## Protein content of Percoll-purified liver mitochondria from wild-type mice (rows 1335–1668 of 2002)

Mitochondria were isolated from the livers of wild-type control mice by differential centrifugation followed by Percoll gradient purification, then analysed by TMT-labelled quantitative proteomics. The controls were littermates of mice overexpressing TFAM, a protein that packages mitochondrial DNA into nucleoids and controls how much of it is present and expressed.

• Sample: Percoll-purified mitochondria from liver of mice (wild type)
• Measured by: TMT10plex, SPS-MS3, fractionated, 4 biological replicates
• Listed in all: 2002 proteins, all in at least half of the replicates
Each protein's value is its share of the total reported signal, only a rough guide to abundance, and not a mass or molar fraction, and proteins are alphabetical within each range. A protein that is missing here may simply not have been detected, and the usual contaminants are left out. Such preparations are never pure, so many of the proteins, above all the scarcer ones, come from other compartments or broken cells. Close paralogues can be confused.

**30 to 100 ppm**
Aars1 (Alanine--tRNA ligase, cytoplasmic): annotated in: cytoplasm and nucleus; Abhd12 (Lysophosphatidylserine lipase ABHD12): annotated in: endoplasmic reticulum and mitochondrion; Abi1 (Abl interactor 1): annotated in: cytoplasm and nucleus; Acot4 (Peroxisomal succinyl-coenzyme A thioesterase): annotated in: peroxisome; Acot8 (Acyl-coenzyme A thioesterase 8): annotated in: peroxisome; Acot9 (Acyl-coenzyme A thioesterase 9, mitochondrial): annotated in: mitochondrion; Acp2 (Lysosomal acid phosphatase): annotated in: lysosome; Actr3 (Actin-related protein 3): annotated in: cytoplasm and cytoskeleton; Add1 (Alpha-adducin): annotated in: cytoplasm and cytoskeleton; Adh1 (Alcohol dehydrogenase 1): annotated in: cytoplasm; Adh5 (Alcohol dehydrogenase class-3): annotated in: cytoplasm; Ado (2-aminoethanethiol dioxygenase); Afg1l (AFG1-like ATPase): annotated in: mitochondrion; Agt (Angiotensinogen): annotated in: secreted; Akr1d1 (Aldo-keto reductase family 1 member D1): annotated in: cytoplasm; Angptl6 (Angiopoietin-related protein 6): annotated in: secreted; Apmap (Adipocyte plasma membrane-associated protein): annotated in: membrane; Apoh (Beta-2-glycoprotein 1): annotated in: secreted.
Apoo (MICOS complex subunit Mic26): annotated in: mitochondrion and endoplasmic reticulum; Arhgap17 (Rho GTPase-activating protein 17): annotated in: membrane and cytoplasm; Arhgap25 (Rho GTPase-activating protein 25); Asl (Argininosuccinate lyase); Atp2b1 (Plasma membrane calcium-transporting ATPase 1): annotated in: cell membrane and basolateral cell membrane; Atp6v1a (V-type proton ATPase catalytic subunit A): annotated in: cytoplasm and cytosol; Atp6v1h (V-type proton ATPase subunit H): annotated in: cytoplasmic vesicle and clathrin-coated vesicle membrane; B3gat3 (Galactosylgalactosylxylosylprotein 3-beta-glucuronosyltransferase 3): annotated in: Golgi; Bbc3 (Bcl-2-binding component 3): annotated in: mitochondrion; Bche (Cholinesterase): annotated in: secreted; Bcs1l (Mitochondrial chaperone BCS1): annotated in: mitochondrion; C4b (Complement C4-B): annotated in: secreted and cell surface; Ca3 (Carbonic anhydrase 3): annotated in: cytoplasm; Cast (Calpastatin); Cbr3 (Carbonyl reductase [NADPH] 3): annotated in: cytoplasm; Cdc37 (Hsp90 co-chaperone Cdc37): annotated in: cytoplasm; Cdkn1b (Cyclin-dependent kinase inhibitor 1B): annotated in: nucleus and cytoplasm; Ces1e (Carboxylesterase 1E): annotated in: endoplasmic reticulum and microsome membrane.
Chmp1b1/Chmp1b2 (Charged multivesicular body protein 1B1): annotated in: cytoplasm and cytosol; Ckb (Creatine kinase B-type): annotated in: cytoplasm and cytosol; Clcc1 (Chloride channel CLIC-like protein 1): annotated in: endoplasmic reticulum; Clint1 (Clathrin interactor 1): annotated in: cytoplasm and perinuclear region; Coa8 (Cytochrome c oxidase assembly factor 8): annotated in: mitochondrion; Coq8b (Atypical kinase COQ8B, mitochondrial): annotated in: mitochondrion and cytoplasm; Cotl1 (Coactosin-like protein): annotated in: cytoplasm and cytoskeleton; Cox20 (Cytochrome c oxidase assembly protein COX20, mitochondrial): annotated in: mitochondrion; Crkl (Crk-like protein); Cryzl2 (Quinone oxidoreductase-like protein 2); Ctsc (Dipeptidyl peptidase 1): annotated in: lysosome; Cttnbp2nl (CTTNBP2 N-terminal-like protein): annotated in: cell projection and lamellipodium; Cyp2a5/Cyp2a4 (Cytochrome P450 2A5): annotated in: endoplasmic reticulum and microsome membrane; Cyp2c29 (Cytochrome P450 2C29): annotated in: endoplasmic reticulum and microsome membrane; Cyp2j5 (Cytochrome P450 2J5): annotated in: endoplasmic reticulum and microsome membrane; Cyp3a13 (Cytochrome P450 3A13): annotated in: endoplasmic reticulum and microsome membrane; D17h6s53e (Uncharacterized protein C6orf47 homolog); Dab2 (Disabled homolog 2): annotated in: cytoplasmic vesicle and clathrin-coated vesicle membrane.
Dap3 (Small ribosomal subunit protein mS29): annotated in: mitochondrion; Dctn1 (Dynactin subunit 1): annotated in: cytoplasm and cytoskeleton; Dcxr (L-xylulose reductase): annotated in: membrane and apical cell membrane; Ddx17 (Probable ATP-dependent RNA helicase DDX17): annotated in: nucleus and nucleolus; Diaph1 (Protein diaphanous homolog 1): annotated in: cell membrane and cell projection; Dnajb1 (DnaJ homolog subfamily B member 1): annotated in: cytoplasm and nucleus; Dnm2 (Dynamin-2): annotated in: cytoplasm and cytoskeleton; Dpys (Dihydropyrimidinase); Dusp23 (Dual specificity protein phosphatase 23): annotated in: cytoplasm and cytosol; Dusp3 (Dual specificity protein phosphatase 3): annotated in: nucleus and cytoplasm; Dync1h1 (Cytoplasmic dynein 1 heavy chain 1): annotated in: cytoplasm and cytoskeleton; Dync1li2 (Cytoplasmic dynein 1 light intermediate chain 2): annotated in: cytoplasm and cytoskeleton; Ears2 (Nondiscriminating glutamyl-tRNA synthetase EARS2, mitochondrial): annotated in: mitochondrion; Ehd1 (EH domain-containing protein 1): annotated in: recycling endosome membrane and early endosome membrane; Eif3c (Eukaryotic translation initiation factor 3 subunit C): annotated in: cytoplasm; Eif4a1/Eif4a2 (Eukaryotic initiation factor 4A-I): annotated in: cytoplasm and perinuclear region; Emc1 (ER membrane protein complex subunit 1): annotated in: endoplasmic reticulum; Epn1/Epn3 (Epsin-1): annotated in: cytoplasm and cell membrane.
Eral1 (GTPase Era, mitochondrial): annotated in: mitochondrion; Erc1/Erc2 (ELKS/Rab6-interacting/CAST family member 1): annotated in: cytoplasm and cytoskeleton; Erlin1 (Erlin-1): annotated in: endoplasmic reticulum; Ermp1 (Endoplasmic reticulum metallopeptidase 1): annotated in: endoplasmic reticulum; Esyt1 (Extended synaptotagmin-1): annotated in: endoplasmic reticulum and cell membrane; Exd2 (Exonuclease 3'-5' domain-containing protein 2): annotated in: mitochondrion and nucleus; Ezr (Ezrin): annotated in: apical cell membrane and cell projection; F10 (Coagulation factor X): annotated in: secreted; Fads1 (Acyl-CoA (8-3)-desaturase): annotated in: endoplasmic reticulum and mitochondrion; Faf2 (FAS-associated factor 2): annotated in: cytoplasm and lipid droplet; Fam210a (Protein FAM210A): annotated in: membrane and mitochondrion; Fgb (Fibrinogen beta chain): annotated in: secreted; Fgg (Fibrinogen gamma chain): annotated in: secreted; Fhit (Bis(5'-adenosyl)-triphosphatase): annotated in: cytoplasm and nucleus; Fkbp4 (Peptidyl-prolyl cis-trans isomerase FKBP4): annotated in: cytoplasm and cytosol; Fkbp7 (Peptidyl-prolyl cis-trans isomerase FKBP7): annotated in: endoplasmic reticulum; Fpgs (Folylpolyglutamate synthase, mitochondrial): annotated in: mitochondrion and cytoplasm; FRRS1 (Ferric-chelate reductase 1): annotated in: membrane.
Ftcd (Formimidoyltransferase-cyclodeaminase): annotated in: cytoplasm and cytoskeleton; Fxr1/Fxr2 (RNA-binding protein FXR1): annotated in: cytoplasm and cytoplasmic ribonucleoprotein granule; Fyb1 (FYN-binding protein 1): annotated in: cytoplasm and nucleus; Gatb (Glutamyl-tRNA(Gln) amidotransferase subunit B, mitochondrial): annotated in: mitochondrion; Gclm (Glutamate--cysteine ligase regulatory subunit); Ghitm (Growth hormone-inducible transmembrane protein): annotated in: mitochondrion; Glb1 (Beta-galactosidase): annotated in: lysosome; Gm2a (Ganglioside GM2 activator): annotated in: lysosome; Gnb2/Gnb1 (Guanine nucleotide-binding protein G(I)/G(S)/G(T) subunit beta-2): annotated in: cytoplasm and perinuclear region; Gosr2 (Golgi SNAP receptor complex member 2): annotated in: Golgi and endoplasmic reticulum; Gpam (Glycerol-3-phosphate acyltransferase 1, mitochondrial): annotated in: mitochondrion; Gpc4 (Glypican-4): annotated in: cell membrane and secreted; Grsf1 (G-rich sequence factor 1): annotated in: mitochondrion; Gstp1/Gstp2 (Glutathione S-transferase P 1): annotated in: cytoplasm and mitochondrion; Gtpbp3 (5-taurinomethyluridine-[tRNA] synthase subunit GTPB3, mitochondrial): annotated in: mitochondrion; Guk1 (Guanylate kinase): annotated in: photoreceptor inner segment and cytoplasm; H2ac20/Hist2h2aa1/Hist1h2ap/… (Histone H2A type 2-C): annotated in: nucleus and chromosome; Hmgb1 (High mobility group protein B1): annotated in: nucleus and cytoplasm.
Hmox1 (Heme oxygenase 1): annotated in: endoplasmic reticulum; Hnrnpa1 (Heterogeneous nuclear ribonucleoprotein A1): annotated in: nucleus and cytoplasm; Hscb (Iron-sulfur cluster co-chaperone protein HscB): annotated in: cytoplasm and mitochondrion; Hsd17b6/Rdh16 (17-beta-hydroxysteroid dehydrogenase type 6): annotated in: microsome membrane and early endosome membrane; Hsp90aa1 (Heat shock protein HSP 90-alpha): annotated in: nucleus and cytoplasm; Hspa13 (Heat shock 70 kDa protein 13): annotated in: microsome and endoplasmic reticulum; Igbp1 (Immunoglobulin-binding protein 1): annotated in: cytoplasm; Igtp (Immunity-related GTPase family M protein 3): annotated in: endoplasmic reticulum and cytoplasmic vesicle membrane; Immp1l (Mitochondrial inner membrane protease subunit 1): annotated in: mitochondrion; Iqgap1 (Ras GTPase-activating-like protein IQGAP1): annotated in: cell membrane and nucleus; Isca2 (Iron-sulfur cluster assembly 2 homolog, mitochondrial): annotated in: mitochondrion; Itih1 (Inter-alpha-trypsin inhibitor heavy chain H1): annotated in: secreted; Kctd12 (BTB/POZ domain-containing protein KCTD12): annotated in: presynaptic cell membrane and postsynaptic cell membrane; Lamtor1 (Ragulator complex protein LAMTOR1): annotated in: lysosome and late endosome membrane; Lcat (Phosphatidylcholine-sterol acyltransferase): annotated in: secreted; Lcp2 (Lymphocyte cytosolic protein 2): annotated in: cytoplasm; Lgals9 (Galectin-9): annotated in: cytoplasm and nucleus; Maip1 (m-AAA protease-interacting protein 1, mitochondrial): annotated in: mitochondrion.
Man1a1 (Mannosyl-oligosaccharide 1,2-alpha-mannosidase IA): annotated in: Golgi; Map1s (Microtubule-associated protein 1S): annotated in: nucleus and cytoplasm; Map4k4 (Mitogen-activated protein kinase kinase kinase kinase 4): annotated in: cytoplasm; Me2 (NAD-dependent malic enzyme, mitochondrial): annotated in: mitochondrion; Mgme1 (Mitochondrial genome maintenance exonuclease 1): annotated in: mitochondrion; Mgst1 (Microsomal glutathione S-transferase 1): annotated in: endoplasmic reticulum and mitochondrion; Mprip (Myosin phosphatase Rho-interacting protein): annotated in: cytoplasm and cytoskeleton; Mpv17l2 (Mpv17-like protein 2): annotated in: membrane and mitochondrion; Mrpl38 (Large ribosomal subunit protein mL38): annotated in: mitochondrion; Mrpl46 (Large ribosomal subunit protein mL46): annotated in: mitochondrion; Mrps12 (Small ribosomal subunit protein uS12m): annotated in: mitochondrion; Mtnap1 (Mitochondrial nucleoid-associated protein 1): annotated in: mitochondrion; Mug1/Mug2 (Murinoglobulin-1): annotated in: secreted; Naa50 (N-alpha-acetyltransferase 50): annotated in: cytoplasm and nucleus; Naga (Alpha-N-acetylgalactosaminidase): annotated in: lysosome; Nars1 (Asparagine--tRNA ligase, cytoplasmic): annotated in: cytoplasm; Naxd (ATP-dependent (S)-NAD(P)H-hydrate dehydratase): annotated in: mitochondrion; Ndufaf3 (NADH dehydrogenase [ubiquinone] 1 alpha subcomplex assembly factor 3): annotated in: nucleus and mitochondrion.
Nedd4 (E3 ubiquitin-protein ligase NEDD4): annotated in: cytoplasm and nucleus; Nmnat3 (Nicotinamide/nicotinic acid mononucleotide adenylyltransferase 3): annotated in: mitochondrion; Nomo1 (BOS complex subunit NOMO1): annotated in: endoplasmic reticulum; Npc2 (NPC intracellular cholesterol transporter 2): annotated in: secreted and endoplasmic reticulum; Nptn (Neuroplastin): annotated in: cell membrane and postsynaptic density; Nsf (Vesicle-fusing ATPase): annotated in: cytoplasm; Ntpcr (Cancer-related nucleoside-triphosphatase homolog); Nubpl (Iron-sulfur cluster transfer protein NUBPL): annotated in: mitochondrion; Nudt19 (Acyl-coenzyme A diphosphatase NUDT19): annotated in: peroxisome; Ostf1 (Osteoclast-stimulating factor 1): annotated in: cytoplasm; Pacsin2 (Protein kinase C and casein kinase substrate in neurons protein 2): annotated in: cytoplasm and cytoskeleton; Paqr9 (Membrane progesterone receptor epsilon): annotated in: cell membrane; Pars2 (Probable proline--tRNA ligase, mitochondrial): annotated in: mitochondrion; Pbld1 (Phenazine biosynthesis-like domain-containing protein 1); Pcbd1 (Pterin-4-alpha-carbinolamine dehydratase): annotated in: cytoplasm and nucleus; Pcbp2 (Poly(rC)-binding protein 2): annotated in: nucleus and cytoplasm; Pcnp (PEST proteolytic signal-containing nuclear protein): annotated in: nucleus; Pcyox1 (Prenylcysteine oxidase 1): annotated in: lysosome.
Pdlim7 (PDZ and LIM domain protein 7): annotated in: cytoplasm and cytoskeleton; Pdp2 ([Pyruvate dehydrogenase [acetyl-transferring]]-phosphatase 2, mitochondrial): annotated in: mitochondrion; Pdss2 (All trans-polyprenyl-diphosphate synthase PDSS2): annotated in: mitochondrion; Pet100 (Protein PET100 homolog, mitochondrial): annotated in: membrane and mitochondrion; Pex11g (Peroxisomal membrane protein 11C): annotated in: peroxisome; Pfdn2 (Prefoldin subunit 2): annotated in: nucleus and cytoplasm; Pfdn6 (Prefoldin subunit 6); Phldb2 (Pleckstrin homology-like domain family B member 2): annotated in: cytoplasm and membrane; Pld4 (5'-3' exonuclease PLD4): annotated in: endoplasmic reticulum and Golgi; Plekha5 (Pleckstrin homology domain containing, family A member 5); Poldip3 (Polymerase delta-interacting protein 3): annotated in: nucleus and cytoplasm; Polrmt (DNA-directed RNA polymerase, mitochondrial): annotated in: mitochondrion; Pon2 (Serum paraoxonase/arylesterase 2): annotated in: membrane; Ppa1 (Inorganic pyrophosphatase): annotated in: cytoplasm; Ppp1r12c (Protein phosphatase 1 regulatory subunit 12C): annotated in: cytoplasm and cytoskeleton; Ppp1r18 (Phostensin): annotated in: cytoplasm and cytoskeleton; Ppp1r21 (Protein phosphatase 1 regulatory subunit 21): annotated in: early endosome; Prkar2a (cAMP-dependent protein kinase type II-alpha regulatory subunit).
Prorp (Mitochondrial ribonuclease P catalytic subunit): annotated in: mitochondrion; Prpf31 (U4/U6 small nuclear ribonucleoprotein Prp31): annotated in: nucleus and cajal body; Psma6 (Proteasome subunit alpha type-6): annotated in: cytoplasm and nucleus; Psmc6 (26S proteasome regulatory subunit 10B): annotated in: cytoplasm and nucleus; Psmd7 (26S proteasome non-ATPase regulatory subunit 7); Ptcd1 (Pentatricopeptide repeat-containing protein 1, mitochondrial): annotated in: mitochondrion; Ptpmt1 (Phosphatidylglycerophosphatase and protein-tyrosine phosphatase 1): annotated in: mitochondrion; Ptpn1 (Tyrosine-protein phosphatase non-receptor type 1): annotated in: endoplasmic reticulum; Pus1 (Pseudouridylate synthase 1 homolog): annotated in: nucleus and cytoplasm; Pusl1 (tRNA pseudouridine synthase-like 1); Q8VE95 (UPF0598 protein C8orf82 homolog); Rab11a/Rab11b (Ras-related protein Rab-11A): annotated in: cell membrane and endosome membrane; Reep6 (Receptor expression-enhancing protein 6): annotated in: endoplasmic reticulum and cytoplasmic vesicle; Rmdn2 (Regulator of microtubule dynamics protein 2): annotated in: membrane and cytoplasm; Rock1 (Rho-associated protein kinase 1): annotated in: cytoplasm and cytoskeleton; Rock2 (Rho-associated protein kinase 2): annotated in: cytoplasm and cell membrane; Rpl38 (Large ribosomal subunit protein eL38): annotated in: cytoplasm; Rps15 (Small ribosomal subunit protein uS19): annotated in: cytoplasm.
RTRAF (RNA transcription, translation and transport factor protein): annotated in: nucleus and cytoplasm; S100a9 (Protein S100-A9): annotated in: secreted and cytoplasm; S2bpcox16 (Cytochrome c oxidase assembly protein COX16 homolog, mitochondrial); Saa3 (Serum amyloid A-3 protein): annotated in: secreted; Samm50 (Sorting and assembly machinery component 50 homolog): annotated in: mitochondrion and cytoplasm; Scarb2 (Lysosome membrane protein 2): annotated in: lysosome; Scrib (Protein scribble homolog): annotated in: cell membrane and cell junction; Sdr39u1 (Epimerase family protein SDR39U1); Sds (L-serine dehydratase/L-threonine deaminase): annotated in: cytoplasm; Sec63 (Translocation protein SEC63 homolog): annotated in: endoplasmic reticulum; Septin2 (Septin-2): annotated in: cytoplasm and cytoskeleton; Serhl (Serine hydrolase-like protein): annotated in: cytoplasm and perinuclear region; Set (Protein SET): annotated in: cytoplasm and cytosol; Sh3gl1 (Endophilin-A2): annotated in: cytoplasm and early endosome membrane; Skp1 (S-phase kinase-associated protein 1); Slain2 (SLAIN motif-containing protein 2): annotated in: cytoplasm and cytoskeleton; Slc25a10 (Mitochondrial dicarboxylate carrier): annotated in: mitochondrion; Slc3a2 (Amino acid transporter heavy chain SLC3A2): annotated in: apical cell membrane and cell membrane.
Slmap (Sarcolemmal membrane-associated protein): annotated in: cell membrane and sarcolemma; Smap (Small acidic protein); Smc1a (Structural maintenance of chromosomes protein 1A): annotated in: nucleus and chromosome; Smim8 (Small integral membrane protein 8): annotated in: membrane; Snrnp70 (U1 small nuclear ribonucleoprotein 70 kDa): annotated in: nucleus and nucleoplasm; Sntb1 (Beta-1-syntrophin): annotated in: cell membrane and sarcolemma; Snw1 (SNW domain-containing protein 1): annotated in: nucleus; Specc1 (Cytospin-B): annotated in: nucleus and membrane; Spp2 (Secreted phosphoprotein 24): annotated in: secreted; Spr (Sepiapterin reductase): annotated in: cytoplasm; Sri (Sorcin): annotated in: cytoplasm and sarcoplasmic reticulum membrane; Srsf1 (Serine/arginine-rich splicing factor 1): annotated in: cytoplasm and nucleus; Srsf6 (Serine/arginine-rich splicing factor 6): annotated in: nucleus; Stim2 (Stromal interaction molecule 2): annotated in: endoplasmic reticulum; Stt3b (Dolichyl-diphosphooligosaccharide--protein glycosyltransferase subunit STT3B): annotated in: endoplasmic reticulum; Stx17 (Syntaxin-17): annotated in: endoplasmic reticulum and smooth endoplasmic reticulum membrane; Stx8 (Syntaxin-8): annotated in: membrane; Sumf2 (Inactive C-alpha-formylglycine-generating enzyme 2): annotated in: endoplasmic reticulum.
Surf1 (Surfeit locus protein 1): annotated in: mitochondrion; Syncrip (Heterogeneous nuclear ribonucleoprotein Q): annotated in: nucleus and nucleoplasm; Sytl4/Sytl5 (Synaptotagmin-like protein 4): annotated in: membrane and cytoplasmic vesicle; Tars2 (Threonine--tRNA ligase, mitochondrial): annotated in: mitochondrion; Tbca (Tubulin-specific chaperone A): annotated in: cytoplasm and cytoskeleton; Tcp1 (T-complex protein 1 subunit alpha): annotated in: cytoplasm and cytosol; Tex264 (Testis-expressed protein 264 homolog): annotated in: endoplasmic reticulum and cytoplasmic vesicle; Tfb1m (Dimethyladenosine transferase 1, mitochondrial): annotated in: mitochondrion; Tgm2 (Protein-glutamine gamma-glutamyltransferase 2): annotated in: cytoplasm and cytosol; Tha1 (L-threonine aldolase); Timm17b (Mitochondrial import inner membrane translocase subunit Tim17-B): annotated in: mitochondrion; Timm21 (Mitochondrial import inner membrane translocase subunit Tim21): annotated in: mitochondrion; Tmem135 (Transmembrane protein 135): annotated in: mitochondrion and peroxisome; Tmem205 (Transmembrane protein 205): annotated in: membrane; Tmf1 (TATA element modulatory factor): annotated in: cytoplasm and nucleus; Tmlhe (Trimethyllysine dioxygenase, mitochondrial): annotated in: mitochondrion; Tmsb4x (Thymosin beta-4): annotated in: cytoplasm and cytoskeleton; Tmt1b (Thiol S-methyltransferase TMT1B): annotated in: endoplasmic reticulum and lipid droplet.
Tomm34 (Mitochondrial import receptor subunit TOM34): annotated in: cytoplasm and mitochondrion; Tomm6 (Mitochondrial import receptor subunit TOM6 homolog): annotated in: mitochondrion; Top1mt (DNA topoisomerase I, mitochondrial): annotated in: mitochondrion; Tpd52 (Tumor protein D52); Tpd52l2 (Tumor protein D54); Tpp1 (Tripeptidyl-peptidase 1): annotated in: lysosome and melanosome; Trabd (TraB domain-containing protein); Trip11 (Thyroid hormone receptor interactor 11); Trmu (Mitochondrial tRNA-specific 2-thiouridylase 1): annotated in: mitochondrion; Tsc22d2/Tsc22d1 (TSC22 domain family protein 2); Ttc9c (Tetratricopeptide repeat protein 9C); Tut7 (Terminal uridylyltransferase 7): annotated in: cytoplasm; Txn (Thioredoxin): annotated in: nucleus and cytoplasm; Ubap2l (Ubiquitin-associated protein 2-like): annotated in: nucleus and chromosome; Ufc1 (Ubiquitin-fold modifier-conjugating enzyme 1); Ugt2b1 (UDP-glucuronosyltransferase); Upf1 (Regulator of nonsense transcripts 1): annotated in: cytoplasm and p-body; Uqcc2 (Ubiquinol-cytochrome c reductase complex assembly factor 2): annotated in: mitochondrion.
Usp19 (Ubiquitin carboxyl-terminal hydrolase 19): annotated in: endoplasmic reticulum; Vamp7 (Vesicle-associated membrane protein 7): annotated in: cytoplasmic vesicle and secretory vesicle membrane; Vamp8 (Vesicle-associated membrane protein 8): annotated in: lysosome and late endosome membrane; Vars2 (Valine--tRNA ligase, mitochondrial): annotated in: mitochondrion; Vps13d (Vacuolar protein sorting 13D); Vtn (Vitronectin): annotated in: secreted and extracellular space; Vwa5a (von Willebrand factor A domain-containing protein 5A); Wasf2 (Actin-binding protein WASF2): annotated in: cytoplasm and cytoskeleton; Washc1 (WASH complex subunit 1): annotated in: early endosome membrane and recycling endosome membrane; Xpnpep3 (Xaa-Pro aminopeptidase 3): annotated in: mitochondrion and cytoplasm; Ybx1/Ybx2/Ybx3 (Y-box-binding protein 1): annotated in: cytoplasm and nucleus; Znf207 (BUB3-interacting and GLEBS motif-containing protein ZNF207): annotated in: nucleus and chromosome.

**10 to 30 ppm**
Abcf1 (ATP-binding cassette sub-family F member 1): annotated in: cytoplasm and nucleus; Adprs (ADP-ribosylhydrolase ARH3): annotated in: nucleus and cytoplasm; Agfg2 (Arf-GAP domain and FG repeat-containing protein 2); Anxa11 (Annexin A11): annotated in: cytoplasm and melanosome; Anxa4 (Annexin A4): annotated in: zymogen granule membrane; Chp1 (Calcineurin B homologous protein 1): annotated in: nucleus and cytoplasm; Cltb (Clathrin light chain B): annotated in: cytoplasmic vesicle membrane and membrane; Cmpk1 (UMP-CMP kinase): annotated in: nucleus and cytoplasm; Ddah1 (N(G),N(G)-dimethylarginine dimethylaminohydrolase 1).
Deptor (DEP domain-containing mTOR-interacting protein): annotated in: lysosome; Dmd (Dystrophin): annotated in: cell membrane and sarcolemma; Dus3l (tRNA-dihydrouridine(47) synthase [NAD(P)(+)]-like); Ear2/Ear1 (Eosinophil cationic protein 2): annotated in: cytoplasmic granule; Eea1 (Early endosome antigen 1): annotated in: cytoplasm and early endosome membrane; Eif5b (Eukaryotic translation initiation factor 5B): annotated in: cytoplasm; Epb41l3 (Band 4.1-like protein 3): annotated in: cytoplasm and cytoskeleton; Erbb3 (Receptor tyrosine-protein kinase erbB-3): annotated in: membrane; Ero1a (ERO1-like protein alpha): annotated in: endoplasmic reticulum and Golgi.
Etnppl (Ethanolamine-phosphate phospho-lyase): annotated in: mitochondrion; Fabp2 (Fatty acid-binding protein, intestinal): annotated in: cytoplasm; Fkbp11 (Peptidyl-prolyl cis-trans isomerase FKBP11): annotated in: membrane; Flad1 (FAD synthase): annotated in: cytoplasm; Fmo4 (Dimethylaniline monooxygenase [N-oxide-forming] 4): annotated in: microsome membrane and endoplasmic reticulum; Gdi2 (Rab GDP dissociation inhibitor beta): annotated in: cytoplasm and membrane; Gmfb (Glia maturation factor beta); Gphn (Gephyrin): annotated in: postsynaptic cell membrane and cell membrane; Gprin3 (G protein-regulated inducer of neurite outgrowth 3).
H1-1 (Histone H1.1): annotated in: nucleus and chromosome; Hint1 (Adenosine 5'-monophosphoramidase HINT1): annotated in: cytoplasm and nucleus; Igf2r (Cation-independent mannose-6-phosphate receptor): annotated in: Golgi and endosome membrane; Ndufab1 (Acyl carrier protein, mitochondrial): annotated in: mitochondrion; Nploc4 (Nuclear protein localization protein 4 homolog): annotated in: cytoplasm and cytosol; Plgrkt (Plasminogen receptor (KT)): annotated in: cell membrane; Prxl2b (Prostamide/prostaglandin F synthase): annotated in: cytoplasm and cytosol; Ptges3 (Prostaglandin E synthase 3): annotated in: cytoplasm; Ptrh1 (Probable peptidyl-tRNA hydrolase).
Pyroxd2 (Pyridine nucleotide-disulfide oxidoreductase domain-containing protein 2): annotated in: mitochondrion; Rab9a (Ras-related protein Rab-9A): annotated in: cell membrane and endoplasmic reticulum; Rdh14 (Retinol dehydrogenase 14); Romo1 (Reactive oxygen species modulator 1): annotated in: mitochondrion; Rpsa (Small ribosomal subunit protein uS2): annotated in: cell membrane and cytoplasm; Sec14l2 (SEC14-like protein 2): annotated in: cytoplasm and nucleus; Snx3 (Sorting nexin-3): annotated in: early endosome and cytoplasmic vesicle; Spag9 (C-Jun-amino-terminal kinase-interacting protein 4): annotated in: cytoplasm and perinuclear region; Srxn1 (Sulfiredoxin-1): annotated in: cytoplasm.
Stard10 (START domain-containing protein 10): annotated in: cell projection and cilium; Stx4 (Syntaxin-4): annotated in: cell membrane and cell projection; Tomm40 (Mitochondrial import receptor subunit TOM40 homolog): annotated in: mitochondrion; Trmt112 (Multifunctional methyltransferase subunit TRM112-like protein): annotated in: nucleus and nucleoplasm; Uqcc6 (Ubiquinol-cytochrome c reductase complex assembly factor 6): annotated in: mitochondrion; Ywhae (14-3-3 protein epsilon): annotated in: nucleus and cytoplasm; Znf598 (E3 ubiquitin-protein ligase ZNF598): annotated in: cytoplasm and cytosol.